== Cebpa, CCAAT/enhancer-binding protein alpha in Mus musculus ==

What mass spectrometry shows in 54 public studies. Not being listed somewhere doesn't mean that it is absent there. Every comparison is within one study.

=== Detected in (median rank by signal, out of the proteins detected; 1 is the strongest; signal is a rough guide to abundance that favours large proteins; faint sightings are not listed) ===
- blood basophils; rank 1200 of 3700 (1 study)
- cultured microglia; rank 2100 of 7000 (1 study)
- bone marrow inflammatory monocytes; rank 2400 of 6700 (1 study)
- microglia; rank 2900 of 6700 (4 studies, 2000 to 3700)
- blood progenitor cells; rank 3200 of 8300 (1 study)
- hepatocytes; rank 2700 of 5300 (2 studies, 1100 to 4200)
- gonadal adipose tissue; rank 3200 of 6400 (1 study)
- AML cells; rank 3000 of 5600 (1 study)
- bone marrow monocytes; rank 2700 of 4100 (1 study)
- hematopoietic progenitor cells; rank 3400 of 6600 (1 study)
- brown adipose tissue; rank 3200 of 5600 (2 studies, 2800 to 3600)
- adipose tissue; rank 3500 of 6500 (1 study)
- liver; rank 3600 of 6400 (24 studies, middle half 3100 to 4400)
- paw skin; rank 3800 of 6900 (2 studies, 3200 to 4500)
- bone marrow-derived macrophages; rank 4200 of 6400 (2 studies, 3500 to 4900)
- femur; rank 4200 of 6200 (1 study)
- IMG microglial cells; rank 5200 of 8100 (1 study)
- visceral adipose tissue; rank 6000 of 8700 (1 study)

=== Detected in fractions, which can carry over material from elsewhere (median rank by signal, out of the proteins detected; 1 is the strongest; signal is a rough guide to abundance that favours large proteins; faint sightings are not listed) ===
- liver, pericentric heterochromatin; rank 320 of 2100 (1 study)
- liver, nucleus; rank 690 of 2800 (1 study)

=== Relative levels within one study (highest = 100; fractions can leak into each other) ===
- cultured microglia 100, microglia 85, BV-2 cells 3
- liver 100, kidney 26, brain 21
- liver 100, gonadal adipose tissue 51, subcutaneous white adipose tissue 31

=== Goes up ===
- LPS plus dexamethasone vs LPS alone (24 h) [bone marrow-derived macrophages differentiated in vitro with M-CSF from C57BL/6J mice]: 3.1-fold (n=4)

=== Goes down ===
- mTOR inhibitor (5 days) vs normal E4.5 [single pre-implantation mouse embryos]: 2.5-fold (n=4)
- GATA-2 -77 enhancer mutant vs wild type [FACS-sorted blood progenitor cells from mice]: 1.9-fold (n=3)
- methyl beta-cyclodextrin (6 h) vs vehicle [membrane fraction of bone marrow cells from INR leukemic mice cultured ex vivo]: 1.5-fold (n=3)
- Compound 27 Elovl1 inhibitor (5 days) vs vehicle [cytoplasmic fraction of bone marrow cells from INR leukemic mice co-cultured with bone marrow endothelial cells]: 1.8-fold (n=3)
- Compound 27 Elovl1 inhibitor (7 days) vs vehicle [membrane fraction of bone marrow cells from INR leukemic mice co-cultured with bone marrow endothelial cells]: quantified only in 7 d vehicle (n=3)
- LPS (10 ng/ml, 24 h) vs untreated [bone marrow-derived macrophages differentiated in vitro with M-CSF from C57BL/6J mice]: 5.3-fold (n=4)
- C. rodentium-attached vs non-attached cells, wild-type infection at 6 dpi [EpCAM+ colonic epithelial cells sorted from distal colon of C57BL/6 mice]: 1.7-fold (n=3)
- Lrrc58 siRNA A vs scramble siRNA [primary hepatocytes isolated from mouse liver, cultured]: 1.4-fold (n=5)
- Lrrc58 siRNA B vs scramble siRNA [primary hepatocytes isolated from mouse liver, cultured]: 1.4-fold (n=5)
- hepatocyte Tsc1 knockout with RagA GTP vs wild type [livers of adult female mice after 24 h fasting]: 1.5-fold (n=4)
- Neisseria OMVs (50 µg/mL, 24 h) vs PBS [mouse macrophages in culture]: 2.8-fold (n=3)
- 24 h 2D culture of primary hepatocytes vs whole liver [primary hepatocytes isolated from liver of adult male C57BL/6NTac mice and 2D-cultured vs liver of adult male C57BL/6NTac mice]: quantified only in Liver (n=8)

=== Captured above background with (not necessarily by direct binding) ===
- GR ChIP vs IgG ChIP, high-fat diet [anti-GR chromatin pull-downs from liver of mice on a high-fat diet vs anti-IgG chromatin pull-downs from liver of mice on a high-fat diet]: quantified only in HF GR (n=3)
- PROX1 pull-down vs control IgG [anti-PROX1 and control IgG chromatin pull-downs from crosslinked nuclear extracts of liver of adult C57BL/6N mice]: 2.1-fold (n=4)

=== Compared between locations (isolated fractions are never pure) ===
- kidney vs liver, ZT4 [Mus musculus nuclear extract]: 17-fold lower (n=3)
- kidney vs liver, ZT7 [Mus musculus nuclear extract]: 15-fold lower (n=3)
- liver vs brain [Mus musculus]: 4.6-fold higher (n=2)
- lung vs liver, ZT7 [Mus musculus nuclear extract]: 13-fold lower (n=3)
- lung vs liver, ZT10 [Mus musculus nuclear extract]: 5-fold lower (n=3)

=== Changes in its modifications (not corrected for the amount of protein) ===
- S21 phosphorylation (P53566): insulin stimulation vs no insulin, both untreated [3T3-L1 adipocytes differentiated in culture from fibroblasts]: 2.5-fold higher (n=4)
- Y7 phosphorylation (P53566): dexamethasone vs untreated, both insulin-stimulated [mouse 3T3-L1 adipocytes differentiated in culture]: 3.3-fold lower (n=4)
- Y7 phosphorylation (P53566): TNF vs untreated, both insulin-stimulated [mouse 3T3-L1 adipocytes differentiated in culture]: 2-fold lower (n=4)